Mus musculus Golgin-45 (Blzf1)

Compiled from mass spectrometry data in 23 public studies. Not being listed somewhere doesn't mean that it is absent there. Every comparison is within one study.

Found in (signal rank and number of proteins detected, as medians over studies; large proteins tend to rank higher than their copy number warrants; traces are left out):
* Hepa 1-6 cells	rank 3000 of 7800 (1 study)
* MIN6 cells	rank 3200 of 8300 (1 study)
* reticulocytes	rank 1800 of 2700 (1 study)
* activated CD4+ T cells	rank 3200 of 4800 (1 study)
* pancreas	rank 4100 of 7400 (2 studies, 3800 to 4400)
* IMG microglial cells	rank 4600 of 8100 (1 study)
* astrocytes	rank 4100 of 6200 (1 study)
* glomerulus	rank 4200 of 6300 (1 study)
* posterior presomitic mesoderm	rank 5100 of 7800 (1 study)
* anterior presomitic mesoderm	rank 5100 of 7500 (1 study)
* liver	rank 5100 of 7400 (3 studies, 1100 to 6600)
* fibroblasts	rank 5500 of 7900 (1 study)
* glomeruli	rank 6200 of 9700 (1 study)
* hepatoma cells	rank 6000 of 8600 (1 study)
* brain	rank 6800 of 11000 (1 study)
* kidney	rank 6900 of 11000 (1 study)

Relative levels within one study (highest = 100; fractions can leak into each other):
* paw skin 100

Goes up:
* primary B cells from mouse lymph nodes; activated vs naive: quantified only in Activated control (n=3)
* EpCAM+ colonic epithelial cells sorted from distal colon of C57BL/6 mice; wild-type C. rodentium-attached cells (6 dpi) vs uninfected: 1.6-fold (n=3)
* 46C mouse embryonic stem cells; 2i + LIF medium vs serum + LIF medium: 1.6-fold (n=2)
* mouse Hepa1-6 hepatoma cells; 6-AN/Cys@ZIF-8 (24 h) vs untreated: 3.1-fold (n=4)
* liver of mice; high-fat diet vs normal chow diet: 1.5-fold (n=8)
* sorted blood reticulocytes of mice; Ube2h conditional knockout (Vav1-Cre) vs wild type: 2-fold (n=3)
* sorted male germ cells from mouse testis; zygotene vs leptotene spermatocytes: 1.9-fold (n=3)

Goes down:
* pancreas of mice; cerulein-induced acute pancreatitis vs sham: 1.5-fold (n=6)

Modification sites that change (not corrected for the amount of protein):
* Y178 phosphotyrosine (Q8R2X8): mouse NMuMG mammary epithelial cells stably expressing the indicated construct; Fgfr2 lacking exon 18 vs full-length Fgfr2: 1.6-fold lower (n=3)